== His-tagged ketohexokinase-A pull-down versus empty vector in fructose-treated human MDA-MB-231 cells ==

Fructose is phosphorylated by ketohexokinase, whose KHK-A isoform has been proposed to enter the nucleus and act as a protein kinase when cells are exposed to fructose. MDA-MB-231 breast cancer cells carrying His-tagged KHK-A or empty vector were given 5 mM fructose for 8 hours. Tagged complexes were then captured on nickel-NTA beads and eluted with imidazole.

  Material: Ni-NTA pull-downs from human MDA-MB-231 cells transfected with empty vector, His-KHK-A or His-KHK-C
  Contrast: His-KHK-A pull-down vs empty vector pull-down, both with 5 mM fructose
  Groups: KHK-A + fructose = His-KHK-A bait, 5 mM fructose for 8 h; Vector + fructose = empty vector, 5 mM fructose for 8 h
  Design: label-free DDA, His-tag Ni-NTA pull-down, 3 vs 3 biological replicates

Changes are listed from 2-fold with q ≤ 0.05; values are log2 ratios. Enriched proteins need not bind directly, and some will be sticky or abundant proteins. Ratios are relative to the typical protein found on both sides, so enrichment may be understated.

Of 1544 proteins compared, 1 was enriched.

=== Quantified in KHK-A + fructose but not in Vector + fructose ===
  KHK, Ketohexokinase — 3/3 replicates

Ketohexokinase, the tagged bait, is recovered only from the KHK-A-expressing cells. Proposed fructose-dependent partners such as LRRC59, KPNB1 or YWHAH do not stand out here above the background of proteins that bind the beads nonspecifically.